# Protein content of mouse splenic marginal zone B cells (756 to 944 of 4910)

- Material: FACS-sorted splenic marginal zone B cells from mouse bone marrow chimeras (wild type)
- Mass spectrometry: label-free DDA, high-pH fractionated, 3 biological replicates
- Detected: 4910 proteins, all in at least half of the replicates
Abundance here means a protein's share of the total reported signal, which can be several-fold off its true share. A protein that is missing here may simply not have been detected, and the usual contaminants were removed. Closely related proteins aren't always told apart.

{"gene": "Bzw1", "description": "eIF5-mimic protein 2", "amount (ppm)": 170}
{"gene": "Puf60", "description": "Poly(U)-binding-splicing factor PUF60", "amount (ppm)": 170}
{"gene": "Sars1", "description": "Serine--tRNA ligase, cytoplasmic", "amount (ppm)": 170}
{"gene": "Q9D937", "description": "Uncharacterized protein C11orf98 homolog", "amount (ppm)": 170}
{"gene": "Ndufs5", "description": "NADH dehydrogenase [ubiquinone] iron-sulfur protein 5", "amount (ppm)": 170}
{"gene": "Prkacb", "description": "cAMP-dependent protein kinase catalytic subunit beta", "amount (ppm)": 170}
{"gene": "Pak2", "description": "Serine/threonine-protein kinase PAK 2", "amount (ppm)": 170}
{"gene": "Sec61a1/Sec61a2", "description": "Protein transport protein Sec61 subunit alpha isoform 1", "amount (ppm)": 170}
{"gene": "Cfdp1", "description": "Craniofacial development protein 1", "amount (ppm)": 170}
{"gene": "Snrpb2", "description": "U2 small nuclear ribonucleoprotein B''", "amount (ppm)": 170}
{"gene": "Cox5b", "description": "Cytochrome c oxidase subunit 5B, mitochondrial", "amount (ppm)": 170}
{"gene": "Erp44", "description": "Endoplasmic reticulum resident protein 44", "amount (ppm)": 170}
{"gene": "Adsl", "description": "Adenylosuccinate lyase", "amount (ppm)": 170}
{"gene": "Stat3", "description": "Signal transducer and activator of transcription 3", "amount (ppm)": 170}
{"gene": "Psap", "description": "Prosaposin", "amount (ppm)": 170}
{"gene": "Fis1", "description": "Mitochondrial fission 1 protein", "amount (ppm)": 170}
{"gene": "S100a11", "description": "Protein S100-A11", "amount (ppm)": 160}
{"gene": "Pygb", "description": "Glycogen phosphorylase, brain form", "amount (ppm)": 160}
{"gene": "Dnaja2", "description": "DnaJ homolog subfamily A member 2", "amount (ppm)": 160}
{"gene": "Ndufa10", "description": "NADH dehydrogenase [ubiquinone] 1 alpha subcomplex subunit 10, mitochondrial", "amount (ppm)": 160}
{"gene": "Rtn3", "description": "Reticulon-3", "amount (ppm)": 160}
{"gene": "Pdcd10", "description": "Programmed cell death protein 10", "amount (ppm)": 160}
{"gene": "Fgg", "description": "Fibrinogen gamma chain", "amount (ppm)": 160}
{"gene": "Psmd1", "description": "26S proteasome non-ATPase regulatory subunit 1", "amount (ppm)": 160}
{"gene": "Gmfg", "description": "Glia maturation factor gamma", "amount (ppm)": 160}
{"gene": "Ndufv1", "description": "NADH dehydrogenase [ubiquinone] flavoprotein 1, mitochondrial", "amount (ppm)": 160}
{"gene": "Pcnp", "description": "PEST proteolytic signal-containing nuclear protein", "amount (ppm)": 160}
{"gene": "Prpsap2", "description": "Phosphoribosyl pyrophosphate synthase-associated protein 2", "amount (ppm)": 160}
{"gene": "Exosc10", "description": "Exosome complex component 10", "amount (ppm)": 160}
{"gene": "Coro1b", "description": "Coronin-1B", "amount (ppm)": 160}
{"gene": "Cnbp", "description": "CCHC-type zinc finger nucleic acid binding protein", "amount (ppm)": 160}
{"gene": "Psmc1", "description": "26S proteasome regulatory subunit 4", "amount (ppm)": 160}
{"gene": "Ppa1", "description": "Inorganic pyrophosphatase", "amount (ppm)": 160}
{"gene": "Cdc37", "description": "Hsp90 co-chaperone Cdc37", "amount (ppm)": 160}
{"gene": "Oat", "description": "Ornithine aminotransferase, mitochondrial", "amount (ppm)": 160}
{"gene": "Cat", "description": "Catalase", "amount (ppm)": 160}
{"gene": "Las1l", "description": "Ribosomal biogenesis protein LAS1L", "amount (ppm)": 160}
{"gene": "Ndufa5", "description": "NADH dehydrogenase [ubiquinone] 1 alpha subcomplex subunit 5", "amount (ppm)": 160}
{"gene": "Srrm1", "description": "Serine/arginine repetitive matrix protein 1", "amount (ppm)": 160}
{"gene": "Ccar1", "description": "Cell division cycle and apoptosis regulator protein 1", "amount (ppm)": 160}
{"gene": "Ndufs1", "description": "NADH-ubiquinone oxidoreductase 75 kDa subunit, mitochondrial", "amount (ppm)": 160}
{"gene": "Chd4", "description": "Chromodomain-helicase-DNA-binding protein 4", "amount (ppm)": 160}
{"gene": "Psmd5", "description": "26S proteasome non-ATPase regulatory subunit 5", "amount (ppm)": 160}
{"gene": "Eif3a", "description": "Eukaryotic translation initiation factor 3 subunit A", "amount (ppm)": 160}
{"gene": "Rps15", "description": "Small ribosomal subunit protein uS19", "amount (ppm)": 160}
{"gene": "Ctbp1", "description": "C-terminal-binding protein 1", "amount (ppm)": 160}
{"gene": "Apobec3", "description": "DNA dC->dU-editing enzyme APOBEC-3", "amount (ppm)": 160}
{"gene": "Arhgap17", "description": "Rho GTPase-activating protein 17", "amount (ppm)": 160}
{"gene": "Uchl3/Uchl4", "description": "Ubiquitin carboxyl-terminal hydrolase isozyme L3", "amount (ppm)": 160}
{"gene": "Ndufa9", "description": "NADH dehydrogenase [ubiquinone] 1 alpha subcomplex subunit 9, mitochondrial", "amount (ppm)": 160}
{"gene": "Stat5a", "description": "Signal transducer and activator of transcription 5A", "amount (ppm)": 160}
{"gene": "Coq6", "description": "Ubiquinone biosynthesis monooxygenase COQ6, mitochondrial", "amount (ppm)": 160}
{"gene": "Hadh", "description": "Hydroxyacyl-coenzyme A dehydrogenase, mitochondrial", "amount (ppm)": 160}
{"gene": "Acads", "description": "Short-chain specific acyl-CoA dehydrogenase, mitochondrial", "amount (ppm)": 160}
{"gene": "Poldip3", "description": "Polymerase delta-interacting protein 3", "amount (ppm)": 160}
{"gene": "Rsl1d1", "description": "Ribosomal L1 domain-containing protein 1", "amount (ppm)": 150}
{"gene": "Ndufa6", "description": "NADH dehydrogenase [ubiquinone] 1 alpha subcomplex subunit 6", "amount (ppm)": 150}
{"gene": "Cyfip2", "description": "Cytoplasmic FMR1-interacting protein 2", "amount (ppm)": 150}
{"gene": "Acin1", "description": "Apoptotic chromatin condensation inducer in the nucleus", "amount (ppm)": 150}
{"gene": "Gnb2", "description": "Guanine nucleotide-binding protein G(I)/G(S)/G(T) subunit beta-2", "amount (ppm)": 150}
{"gene": "Cpne1", "description": "Copine-1", "amount (ppm)": 150}
{"gene": "Nasp", "description": "Nuclear autoantigenic sperm protein", "amount (ppm)": 150}
{"gene": "Cndp2", "description": "Cytosolic non-specific dipeptidase", "amount (ppm)": 150}
{"gene": "Cdv3", "description": "Protein CDV3", "amount (ppm)": 150}
{"gene": "Eif3g", "description": "Eukaryotic translation initiation factor 3 subunit G", "amount (ppm)": 150}
{"gene": "Eif3k", "description": "Eukaryotic translation initiation factor 3 subunit K", "amount (ppm)": 150}
{"gene": "Psmd13", "description": "26S proteasome non-ATPase regulatory subunit 13", "amount (ppm)": 150}
{"gene": "Edf1", "description": "Endothelial differentiation-related factor 1", "amount (ppm)": 150}
{"gene": "Cd22", "description": "B-cell receptor CD22", "amount (ppm)": 150}
{"gene": "P01864", "description": "Ig gamma-2A chain C region secreted form", "amount (ppm)": 150}
{"gene": "Elob", "description": "Elongin-B", "amount (ppm)": 150}
{"gene": "Cyba", "description": "Cytochrome b-245 light chain", "amount (ppm)": 150}
{"gene": "Trnt1", "description": "CCA tRNA nucleotidyltransferase 1, mitochondrial", "amount (ppm)": 150}
{"gene": "Rab18", "description": "Ras-related protein Rab-18", "amount (ppm)": 150}
{"gene": "Ncf4", "description": "Neutrophil cytosol factor 4", "amount (ppm)": 150}
{"gene": "Eif1ax", "description": "Eukaryotic translation initiation factor 1A, X-chromosomal", "amount (ppm)": 150}
{"gene": "Parp3", "description": "Protein mono-ADP-ribosyltransferase PARP3", "amount (ppm)": 150}
{"gene": "Ube2m", "description": "NEDD8-conjugating enzyme Ubc12", "amount (ppm)": 150}
{"gene": "Bclaf1", "description": "Bcl-2-associated transcription factor 1", "amount (ppm)": 150}
{"gene": "RTRAF", "description": "RNA transcription, translation and transport factor protein", "amount (ppm)": 150}
{"gene": "Rprd1b", "description": "Regulation of nuclear pre-mRNA domain-containing protein 1B", "amount (ppm)": 150}
{"gene": "Cbfb", "description": "Core-binding factor subunit beta", "amount (ppm)": 150}
{"gene": "Snd1", "description": "Staphylococcal nuclease domain-containing protein 1", "amount (ppm)": 150}
{"gene": "Gpd2", "description": "Glycerol-3-phosphate dehydrogenase, mitochondrial", "amount (ppm)": 150}
{"gene": "Tmod3", "description": "Tropomodulin-3", "amount (ppm)": 150}
{"gene": "Kars1", "description": "Lysine--tRNA ligase", "amount (ppm)": 150}
{"gene": "Smarcc2", "description": "SWI/SNF complex subunit SMARCC2", "amount (ppm)": 150}
{"gene": "Pdxk", "description": "Pyridoxal kinase", "amount (ppm)": 150}
{"gene": "Nudc", "description": "Nuclear migration protein nudC", "amount (ppm)": 150}
{"gene": "Ly6d", "description": "Lymphocyte antigen 6D", "amount (ppm)": 150}
{"gene": "Chtop", "description": "Chromatin target of PRMT1 protein", "amount (ppm)": 150}
{"gene": "Actr1a", "description": "Alpha-centractin", "amount (ppm)": 150}
{"gene": "Copa", "description": "Coatomer subunit alpha", "amount (ppm)": 150}
{"gene": "Pax5", "description": "Paired box protein Pax-5", "amount (ppm)": 150}
{"gene": "Inpp5d", "description": "Phosphatidylinositol 3,4,5-trisphosphate 5-phosphatase 1", "amount (ppm)": 150}
{"gene": "Fnbp1", "description": "Formin-binding protein 1", "amount (ppm)": 150}
{"gene": "Capn1", "description": "Calpain-1 catalytic subunit", "amount (ppm)": 150}
{"gene": "Irgm1", "description": "Immunity-related GTPase family M protein 1", "amount (ppm)": 150}
{"gene": "Eml4", "description": "Echinoderm microtubule-associated protein-like 4", "amount (ppm)": 150}
{"gene": "Tpd52", "description": "Tumor protein D52", "amount (ppm)": 140}
{"gene": "Ptk2b", "description": "Protein-tyrosine kinase 2-beta", "amount (ppm)": 140}
{"gene": "Qdpr", "description": "Dihydropteridine reductase", "amount (ppm)": 140}
{"gene": "Lsm4", "description": "U6 snRNA-associated Sm-like protein LSm4", "amount (ppm)": 140}
{"gene": "Strbp", "description": "Spermatid perinuclear RNA-binding protein", "amount (ppm)": 140}
{"gene": "Dis3", "description": "Exosome complex exonuclease RRP44", "amount (ppm)": 140}
{"gene": "Farsb", "description": "Phenylalanine--tRNA ligase beta subunit", "amount (ppm)": 140}
{"gene": "Ndufb4", "description": "NADH dehydrogenase [ubiquinone] 1 beta subcomplex subunit 4", "amount (ppm)": 140}
{"gene": "Psmd3", "description": "26S proteasome non-ATPase regulatory subunit 3", "amount (ppm)": 140}
{"gene": "Acp1", "description": "Low molecular weight phosphotyrosine protein phosphatase", "amount (ppm)": 140}
{"gene": "Tmx3", "description": "Protein disulfide-isomerase TMX3", "amount (ppm)": 140}
{"gene": "Kctd12", "description": "BTB/POZ domain-containing protein KCTD12", "amount (ppm)": 140}
{"gene": "Dazap1", "description": "DAZ-associated protein 1", "amount (ppm)": 140}
{"gene": "Nckap1l", "description": "Nck-associated protein 1-like", "amount (ppm)": 140}
{"gene": "Ap5b1", "description": "AP-5 complex subunit beta-1", "amount (ppm)": 140}
{"gene": "Clta", "description": "Clathrin light chain A", "amount (ppm)": 140}
{"gene": "Cirbp", "description": "Cold-inducible RNA-binding protein", "amount (ppm)": 140}
{"gene": "Smu1", "description": "WD40 repeat-containing protein SMU1", "amount (ppm)": 140}
{"gene": "Pnkp", "description": "Bifunctional polynucleotide phosphatase/kinase", "amount (ppm)": 140}
{"gene": "Lpxn", "description": "Leupaxin", "amount (ppm)": 140}
{"gene": "Mtdh", "description": "Protein LYRIC", "amount (ppm)": 140}
{"gene": "Cbx1", "description": "Chromobox protein homolog 1", "amount (ppm)": 140}
{"gene": "Anxa4", "description": "Annexin A4", "amount (ppm)": 140}
{"gene": "Hmox2", "description": "Heme oxygenase 2", "amount (ppm)": 140}
{"gene": "Cstf2", "description": "Cleavage stimulation factor subunit 2", "amount (ppm)": 140}
{"gene": "Rab14", "description": "Ras-related protein Rab-14", "amount (ppm)": 140}
{"gene": "Myo1g", "description": "Unconventional myosin-Ig", "amount (ppm)": 140}
{"gene": "Mpdu1", "description": "Mannose-P-dolichol utilization defect 1 protein", "amount (ppm)": 140}
{"gene": "Ndufs4", "description": "NADH dehydrogenase [ubiquinone] iron-sulfur protein 4, mitochondrial", "amount (ppm)": 140}
{"gene": "Dnttip2", "description": "Deoxynucleotidyltransferase terminal-interacting protein 2", "amount (ppm)": 140}
{"gene": "Tpm4", "description": "Tropomyosin alpha-4 chain", "amount (ppm)": 140}
{"gene": "Echs1", "description": "Enoyl-CoA hydratase, mitochondrial", "amount (ppm)": 140}
{"gene": "Prpf40a", "description": "Pre-mRNA-processing factor 40 homolog A", "amount (ppm)": 140}
{"gene": "Rbm3", "description": "RNA-binding protein 3", "amount (ppm)": 140}
{"gene": "Vps29", "description": "Vacuolar protein sorting-associated protein 29", "amount (ppm)": 140}
{"gene": "Smc1a", "description": "Structural maintenance of chromosomes protein 1A", "amount (ppm)": 140}
{"gene": "Sash3", "description": "SAM and SH3 domain-containing protein 3", "amount (ppm)": 140}
{"gene": "Usp5", "description": "Ubiquitin carboxyl-terminal hydrolase 5", "amount (ppm)": 140}
{"gene": "Idh2", "description": "Isocitrate dehydrogenase [NADP], mitochondrial", "amount (ppm)": 140}
{"gene": "Arl8b", "description": "ADP-ribosylation factor-like protein 8B", "amount (ppm)": 140}
{"gene": "Scamp2", "description": "Secretory carrier-associated membrane protein 2", "amount (ppm)": 140}
{"gene": "Usp39", "description": "Ubiquitin carboxyl-terminal hydrolase 39", "amount (ppm)": 140}
{"gene": "Dpysl2", "description": "Dihydropyrimidinase-related protein 2", "amount (ppm)": 140}
{"gene": "Ndufs8", "description": "NADH dehydrogenase [ubiquinone] iron-sulfur protein 8, mitochondrial", "amount (ppm)": 140}
{"gene": "Gimap7", "description": "GTPase, IMAP family member 7", "amount (ppm)": 140}
{"gene": "Xrn2", "description": "5'-3' exoribonuclease 2", "amount (ppm)": 140}
{"gene": "Gpd1l", "description": "Glycerol-3-phosphate dehydrogenase 1-like protein", "amount (ppm)": 140}
{"gene": "Zc3h6", "description": "Zinc finger CCCH domain-containing protein 6", "amount (ppm)": 130}
{"gene": "Wdr12", "description": "Ribosome biogenesis protein WDR12", "amount (ppm)": 130}
{"gene": "Myg1", "description": "MYG1 exonuclease", "amount (ppm)": 130}
{"gene": "Eif3f", "description": "Eukaryotic translation initiation factor 3 subunit F", "amount (ppm)": 130}
{"gene": "Eif6", "description": "Eukaryotic translation initiation factor 6", "amount (ppm)": 130}
{"gene": "Lasp1", "description": "LIM and SH3 domain protein 1", "amount (ppm)": 130}
{"gene": "Sec13", "description": "Protein SEC13 homolog", "amount (ppm)": 130}
{"gene": "Sec22b", "description": "Vesicle-trafficking protein SEC22b", "amount (ppm)": 130}
{"gene": "Sptan1", "description": "Spectrin alpha chain, non-erythrocytic 1", "amount (ppm)": 130}
{"gene": "Pgm1", "description": "Phosphoglucomutase-1", "amount (ppm)": 130}
{"gene": "Plgrkt", "description": "Plasminogen receptor (KT)", "amount (ppm)": 130}
{"gene": "Umps", "description": "Uridine 5'-monophosphate synthase", "amount (ppm)": 130}
{"gene": "Chmp4b", "description": "Charged multivesicular body protein 4b", "amount (ppm)": 130}
{"gene": "Pspc1", "description": "Paraspeckle component 1", "amount (ppm)": 130}
{"gene": "Purb", "description": "Transcriptional regulator protein Pur-beta", "amount (ppm)": 130}
{"gene": "Exosc6", "description": "Exosome complex component MTR3", "amount (ppm)": 130}
{"gene": "Cisd1", "description": "CDGSH iron-sulfur domain-containing protein 1", "amount (ppm)": 130}
{"gene": "Scly", "description": "Selenocysteine lyase", "amount (ppm)": 130}
{"gene": "Vrk1", "description": "Serine/threonine-protein kinase VRK1", "amount (ppm)": 130}
{"gene": "Dpp3", "description": "Dipeptidyl peptidase 3", "amount (ppm)": 130}
{"gene": "Arf4", "description": "ADP-ribosylation factor 4", "amount (ppm)": 130}
{"gene": "Btk", "description": "Tyrosine-protein kinase BTK", "amount (ppm)": 130}
{"gene": "Ndufa13", "description": "NADH dehydrogenase [ubiquinone] 1 alpha subcomplex subunit 13", "amount (ppm)": 130}
{"gene": "Zranb2", "description": "Zinc finger Ran-binding domain-containing protein 2", "amount (ppm)": 130}
{"gene": "Pmm2", "description": "Phosphomannomutase 2", "amount (ppm)": 130}
{"gene": "Tap1", "description": "Antigen peptide transporter 1", "amount (ppm)": 130}
{"gene": "Abce1", "description": "ATP-binding cassette sub-family E member 1", "amount (ppm)": 130}
{"gene": "Nolc1", "description": "Nucleolar and coiled-body phosphoprotein 1", "amount (ppm)": 130}
{"gene": "Phf5a", "description": "PHD finger-like domain-containing protein 5A", "amount (ppm)": 130}
{"gene": "Smap", "description": "Small acidic protein", "amount (ppm)": 130}
{"gene": "Ddx46", "description": "Probable ATP-dependent RNA helicase DDX46", "amount (ppm)": 130}
{"gene": "Psmc3", "description": "26S proteasome regulatory subunit 6A", "amount (ppm)": 130}
{"gene": "Ddx18", "description": "ATP-dependent RNA helicase DDX18", "amount (ppm)": 130}
{"gene": "Paox", "description": "Peroxisomal N(1)-acetyl-spermine/spermidine oxidase", "amount (ppm)": 130}
{"gene": "Eif3i", "description": "Eukaryotic translation initiation factor 3 subunit I", "amount (ppm)": 130}
{"gene": "Psmc5", "description": "26S proteasome regulatory subunit 8", "amount (ppm)": 130}
{"gene": "Rab8a", "description": "Ras-related protein Rab-8A", "amount (ppm)": 130}
{"gene": "Safb2", "description": "Scaffold attachment factor B2", "amount (ppm)": 130}
{"gene": "Adk", "description": "Adenosine kinase", "amount (ppm)": 130}
{"gene": "Uggt1", "description": "UDP-glucose:glycoprotein glucosyltransferase 1", "amount (ppm)": 130}
{"gene": "Glo1", "description": "Lactoylglutathione lyase", "amount (ppm)": 130}
{"gene": "Dbi", "description": "Acyl-CoA-binding protein", "amount (ppm)": 130}
{"gene": "Wdfy4", "description": "WD repeat- and FYVE domain-containing protein 4", "amount (ppm)": 130}